Danio rerio slc16a2 (Monocarboxylate transporter 8)

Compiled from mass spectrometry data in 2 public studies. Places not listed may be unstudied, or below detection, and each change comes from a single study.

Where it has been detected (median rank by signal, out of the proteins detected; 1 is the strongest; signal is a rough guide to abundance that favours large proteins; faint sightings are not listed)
- liver; #2700 of 5200 (1 study)

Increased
- day 28 (late stationary phase) vs day 4 (early exponential phase), in zebrafish PAC2 embryonic cell line cultured cells: 2.7x (n=3)
- day 18 (early stationary phase) vs day 7 (mid-exponential phase), in zebrafish PAC2 embryonic cell line cultured cells: 2x (n=3)